cDNA FLJ56431, highly similar to Conserved oligomeric Golgi complex component 6 (B4DG73), Homo sapiens

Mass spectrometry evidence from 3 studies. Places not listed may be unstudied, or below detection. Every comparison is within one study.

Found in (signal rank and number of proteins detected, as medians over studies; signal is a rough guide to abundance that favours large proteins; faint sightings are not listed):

T2 cells; no. 2400 of 4700 (1 study)
coronary artery smooth muscle cells; no. 2700 of 4000 (1 study)
craniopharyngioma; no. 3300 of 5300 (1 study)